DUSP9 Dual specificity protein phosphatase 9, Homo sapiens

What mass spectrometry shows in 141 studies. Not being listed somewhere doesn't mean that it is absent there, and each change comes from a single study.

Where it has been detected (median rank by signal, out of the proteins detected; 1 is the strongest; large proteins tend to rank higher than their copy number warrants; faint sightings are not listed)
- iPSC-derived neural stem cells; no. 75 of 1500 (1 study)
- iPSC-derived neural stem cells (Homo sapiens with Dengue virus); no. 87 of 1500 (1 study)
- iPSC-derived neural stem cells (Homo sapiens with Zika virus); no. 170 of 1500 (1 study)
- hepatic progenitor cells; no. 520 of 3400 (1 study)
- Huh-7 Lunet cells; no. 500 of 2700 (1 study)
- induced hepatocytes; no. 920 of 5900 (1 study)
- HepAD38 cells; no. 820 of 4400 (1 study)
- Huh7 cells; no. 1600 of 7600 (7 studies, 920 to 3400)
- VL-17A cells; no. 1500 of 6100 (1 study)
- HepG2 cells; no. 1600 of 6400 (18 studies, middle half 990 to 2200)
- Huh7 cells (Homo sapiens with MERS coronavirus); no. 1700 of 6900 (1 study)
- HAP1 cells; no. 1800 of 7100 (11 studies, middle half 1600 to 2100)
- Huh7 cells (Homo sapiens with SARS coronavirus); no. 1800 of 6500 (1 study)
- placental villi (Homo sapiens with Zika virus); no. 1400 of 3200 (1 study)
- placental villi; no. 1400 of 3200 (1 study)
- Huh7 xenograft tumor (Homo sapiens with Mus musculus); no. 1700 of 4400 (1 study)
- Huh1 cells; no. 2100 of 5900 (2 studies, 1800 to 2500)
- RT-112 cells; no. 1500 of 2600 (1 study)
- OVCAR-8 cells; no. 2300 of 6000 (1 study)
- KYSE-270 cells; no. 2900 of 8300 (1 study)
- placenta barrier model; no. 2800 of 7000 (1 study)
- HEK293T cells; no. 2600 of 6000 (20 studies, middle half 2300 to 3800)
- hepatocyte-like cells; no. 2000 of 3300 (1 study)
- Huh7 cells (Homo sapiens with Severe acute respiratory syndrome coronavirus 2); no. 2700 of 5900 (2 studies, 2100 to 3400)
- prostate cancer cells; no. 3900 of 9600 (1 study)
- Caco-2 cells; no. 2900 of 4900 (2 studies, 2800 to 2900)
- MCF7 cells; no. 3900 of 8900 (1 study)
- H460 cells; no. 3400 of 6500 (1 study)
- Caco-2 cells (Homo sapiens with Severe acute respiratory syndrome coronavirus 2); no. 2800 of 4500 (1 study)
- HEK293 cells; no. 3700 of 7700 (11 studies, middle half 2600 to 5000)
- kidney cortex; no. 3500 of 6200 (1 study)
- kidney tubulointerstitium; no. 3800 of 6800 (1 study)
- HT-29 cells; no. 4300 of 7500 (1 study)
- QBI-293 cells; no. 4200 of 7000 (1 study)
- HEK293T cells (Homo sapiens with Severe acute respiratory syndrome coronavirus 2); no. 3700 of 5200 (1 study)
- PLB-985 cells; no. 3900 of 5900 (1 study)
- U2OS cells; no. 4600 of 8000 (2 studies, 4500 to 4700)
- 293T cells; no. 4500 of 7600 (1 study)
- 293T cells (Homo sapiens with Severe acute respiratory syndrome coronavirus 2); no. 4500 of 7600 (1 study)
- KBM-7 cells; no. 4700 of 7500 (1 study)
- HEK293 Flp-In cells; no. 5000 of 8400 (1 study)
- K562 cells; no. 4900 of 7600 (8 studies, middle half 3500 to 5100)
- PANC-1 cells; no. 5100 of 8400 (1 study)
- HCT116 cells; no. 4700 of 6700 (7 studies, 2200 to 6000)
- A375 cells; no. 5600 of 9000 (1 study)
- embryoid bodies; no. 5900 of 9000 (1 study)
- SK-MEL-28 cells; no. 7300 of 11000 (1 study)

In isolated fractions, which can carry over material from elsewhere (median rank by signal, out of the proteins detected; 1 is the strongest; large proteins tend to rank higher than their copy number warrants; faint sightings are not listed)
- virions (Zaire ebolavirus with Homo sapiens); no. 770 of 3300 (1 study)

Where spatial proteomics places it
- cytosol; U2OS cells, HEK293 cells

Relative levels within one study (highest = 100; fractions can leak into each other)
- HCC1569 cells 100, HCC1187 cells 28, HCC1937 cells 23, BT-549 cells 21, down to HCC70 cells 15
- CAL-51 cells 100, HCC1143 cells 52, MDA-MB-157 cells 45, HCC38 cells 39, down to T47D cells 16
- HCC2157 cells 100, SUM185PE cells 21, HCC1937 cells 18, HCC1599 cells 18, down to MDA-MB-453 cells 6
- 697 cells 100, COG-LL-317 cells 97, ALL-SIL cells 84, A3 cells 59, down to KOPN-8 cells 6
- KYSE-270 cells 100
- HEK293T cells 100, HCT116 cells 72, U2OS cells 30, RPE1 cells 5
- HepG2 cells 100, Huh7 cells 86, Hep3B cells 41, HuH-1 cells 41, down to PLC/PRF/5 cells 12
- HepG2 cells 100, Huh7 cells 85, Hep3B cells 41, HuH-1 cells 41, down to PLC/PRF/5 cells 12

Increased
- embryoid bodies differentiated from human H9 embryonic stem cells vs human H9 embryonic stem cells; embryoid body differentiation vs undifferentiated stem cells: 3-fold (n=3)
- human HCC827 lung adenocarcinoma cells; gefitinib-resistant HCC827/GR vs parental HCC827: quantified only in GR resistant (n=3)
- crude chromatin fraction of human HEK293 cells; heat shock vs control: 4.5-fold (n=3)
- crude chromatin fraction of human HEK293 cells; heat shock followed by recovery vs control: 4.4-fold (n=3)
- human Hep3B hepatoma cells with endogenous PNPLA3 (HiBiT-tagged); PNPLA3-I148M vs wild-type PNPLA3, both treated with oleic acid for 16 h: 1.5-fold (n=8)
- polysomes isolated from human Huh7 cells; poliovirus (3 h) vs mock: 3.3-fold (n=3)
- polysomes isolated from human Huh7 cells; poliovirus (4 h) vs mock: 13-fold (n=3)
- induced hepatocytes differentiated from human iPSCs in culture vs human induced pluripotent stem cells; induced hepatocytes vs iPSCs, both control: 31-fold (n=5)
- H9 human embryonic stem cells differentiating into induced neurons by NGN2 induction; day 12 vs day 0 of neuronal differentiation: 1.4-fold (n=2)
- human Ff-I01 iPSCs differentiated into hepatocyte-like cells in 2D culture; day 9 of differentiation vs day 0 iPSCs: 2.6-fold (n=3)
- human Ff-I01 iPSCs differentiated into hepatocyte-like cells in 2D culture; day 11 of differentiation vs day 0 iPSCs: 21-fold (n=3)
- human Ff-I01 iPSCs differentiated into hepatocyte-like cells in 2D culture; day 13 of differentiation vs day 0 iPSCs: 38-fold (n=3)
- human Ff-I01 iPSCs differentiated into hepatocyte-like cells in 2D culture; day 17 of differentiation vs day 0 iPSCs: 32-fold (n=2)
- human Ff-I01 iPSCs differentiated into hepatocyte-like cells in 2D culture; day 21 of differentiation vs day 0 iPSCs: 79-fold (n=3)
- human LUHMES cells differentiated towards neurons in culture; day 15 of differentiation vs day 0, wild type: 2.8-fold (n=3)
- early-stage non-small cell lung cancer tumours; squamous cell carcinoma vs adenocarcinoma: 2.1-fold (n=32)
- human PSN1 pancreatic cancer cells; JNJ-64619178 plus indisulam (96 h) vs DMSO: 2-fold (n=8)
- human SW1222 colorectal cancer cells; hypoxia vs normoxia, both at pH 7.4: 2.3-fold (n=3)

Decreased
- human 22Rv1 prostate cancer cells; PeS-9 (4 µM, 48 h) vs DMSO vehicle: 1.8-fold (n=3)
- human A375 melanoma cells; riboflavin-deficient vs 1 µM riboflavin medium, 96 h: 1.5-fold (n=5)
- human Caco-2 cells; TNFa-mix vs untreated: 1.9-fold (n=6)
- cultured human cells (FamB set); Torin plus ATR inhibitor vs Torin alone: 1.7-fold (n=4)
- human HEK293T cells; chronic heat stress 39 °C for 1 day vs 37 °C, wild type: 1.5-fold (n=3)
- human HEK293T cells; chronic heat stress 39 °C for 4 days vs 37 °C, wild type: 1.7-fold (n=3)
- human HEK293T cells; chronic heat stress 39 °C for 1 day vs 37 °C, Hsp90α knockout: 1.8-fold (n=3)
- human HEK293T cells; chronic heat stress 39 °C for 4 days vs 37 °C, Hsp90α knockout: 2.8-fold (n=3); this study has 2 more such comparisons
- hepatic progenitor cells (day 9 of differentiation) derived from human embryonic stem cells; HNF4A DNA-binding domain deletion vs wild type, at day 9: 2.7-fold (n=4)
- immature hepatocytes (day 16 of differentiation) derived from human embryonic stem cells; HNF4A DNA-binding domain deletion vs wild type, at day 16: quantified only in Day 16 WT (n=4)
- human HepG2 hepatoma cells; acetaminophen plus interleukin-6 vs interleukin-6 alone: 1.5-fold (n=3)
- human HT29 colorectal cancer cells; PHD2 and GSTP1 double knockout vs control: 1.7-fold (n=3)
- human Huh7 cells; 10 µM DUBTAC A1 (48 h) vs DMSO: 1.5-fold (n=3)
- H9 human embryonic stem cells differentiating into induced neurons by NGN2 induction; day 2 vs day 0 of neuronal differentiation: 1.5-fold (n=2)
- H9 human embryonic stem cells differentiating into induced neurons by NGN2 induction; day 6 vs day 0 of neuronal differentiation: 1.8-fold (n=2)
- human K562 cells with SNORD91A gene inactivated; PMA vs untreated, in SNORD91A-inactivated cells: 1.6-fold (n=4)
- human MD55A3 melanoma cells; IFNγ (250 U/ml, 48 h) vs untreated: quantified only in Untreated (n=2)
- human MEL202 uveal melanoma cells with SF3B1 R625G mutation; talazoparib (50 nM, 48 h) vs DMSO: 1.4-fold (n=3)
- human PC3 cells; compound T (48 h) vs DMSO: 2.3-fold (n=3)
- human SK-ES-1 Ewing sarcoma cells with doxycycline-inducible EWSR1-FLI1 shRNA; doxycycline-induced EWSR1-FLI1 knockdown vs untreated: 1.6-fold (n=3)
- human SW1222 colorectal cancer cells; acidic pH 6.4 vs pH 7.4, both in hypoxia: 1.6-fold (n=3)
- human naive pluripotent stem cells differentiated in 2D culture toward trophectoderm; 2% DMSO vs N2B27 medium without DMSO: 4.5-fold
- human VL-17A cells (HepG2 derivative overexpressing alcohol dehydrogenase and CYP2E1); 100 mM ethanol for 48 h vs untreated: 1.9-fold (n=5)

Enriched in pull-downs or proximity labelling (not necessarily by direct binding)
- anti-FLAG pull-downs from human HCT116 colon cancer cells; FLAG-MAPK1 pull-down vs empty vector pull-down: 6.2-fold (n=6)
- streptavidin pull-downs of APEX2-labelled proteins from human HEK293 cells expressing APEX2-fused constructs; wild-type TTP-APEX2 pull-down vs GFP-APEX2 pull-down: 2.7-fold (n=3)
- Strep affinity pull-downs from human HEK293T cells; TwinStrep-AMPK alpha1 pull-down vs vector control pull-down: 19-fold (n=3)
- streptavidin pull-downs of biotinylated proteins from human HEK293T cells transiently expressing APEX2 fusion proteins; GPER1-APEX2 proximity labelling vs APEX2-NES control: 2.9-fold (n=3)
- streptavidin pull-downs of biotinylated proteins from human HEK293T cells transiently expressing APEX2 fusion proteins; GPER1-APEX2 with estradiol vs APEX2-NES control: 3.4-fold (n=3)
- Af1521 macrodomain pull-downs from human HEK293T cells expressing YFP-PARP14 vs empty control-bead pull-downs from human HEK293T cells expressing YFP-PARP14; Af1521 beads vs empty beads, with wild-type PARP14 expressed: 2.2-fold (n=5, technical repeats)
- anti-HA pull-downs from human HepG2-NTCP cells transfected with empty vector or HA-tagged hepatitis B virus core protein; HBc-HA pull-down vs empty vector control pull-down: 4.4-fold (n=3)
- anti-FLAG pull-downs from human HKE3 colon cancer cells; FLAG-MAPK1 pull-down vs empty vector pull-down: 4.2-fold (n=6)

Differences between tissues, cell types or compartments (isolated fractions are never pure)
- Homo sapiens; HepG2 cells vs PH5CH hepatocytes: quantified only in HepG2 (n=3)
- Homo sapiens; Huh-7 Lunet hepatoma cells vs HEK293 cells: quantified only in Huh-7 Lunet (n=4)

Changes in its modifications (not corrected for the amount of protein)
- S16 phosphorylation (Q99956): human PANC-1 pancreatic carcinoma cells; vvDD-IL2 vaccinia virus infection vs mock: 1.4-fold lower (n=4)
- S262 phosphorylation (Q99956): human HepG2 cells; 10% serum (10 min) vs untreated: 1.6-fold higher (n=4)
- S328 phosphorylation (Q99956): human A549-ACE2 cells; SARS-CoV-2 infection (24 h) vs mock: 8.6-fold lower (n=3)